Mtpn (Myotrophin) in Mesocricetus auratus

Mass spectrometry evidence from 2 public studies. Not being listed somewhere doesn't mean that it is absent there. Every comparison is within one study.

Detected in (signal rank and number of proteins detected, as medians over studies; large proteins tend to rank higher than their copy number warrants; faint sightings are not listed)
inferior colliculus  #870 of 5000 (1 study)
BHK-21 cells  #2500 of 7000 (1 study)

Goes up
4 °C cold exposure vs 37 °C [hamster BHK-21 fibroblast cells]: 1.5× (n=4)